Title: XP_005657006.1 synaptic vesicle membrane protein VAT-1 homolog, Sus scrofa

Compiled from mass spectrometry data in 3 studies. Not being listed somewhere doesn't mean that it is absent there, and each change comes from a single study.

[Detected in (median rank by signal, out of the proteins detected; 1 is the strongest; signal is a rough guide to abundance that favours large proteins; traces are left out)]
  muscle satellite cells | no. 380 of 2700 (1 study)
  skeletal muscle | no. 680 of 2100 (1 study)
  heart | no. 780 of 1700 (1 study)
  skeletal muscle (thigh) | no. 910 of 1700 (1 study)
  skeletal muscle (upper arm) | no. 880 of 1600 (1 study)

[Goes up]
  differentiated vs proliferating, DMD [satellite cells isolated from skeletal muscle of 3-day-old pigs and expanded in culture]: 1.9× (n=4)
  DMD exon 52 deletion vs wild type, younger than 1 week [skeletal muscle of domestic pigs]: 3.5× (n=4)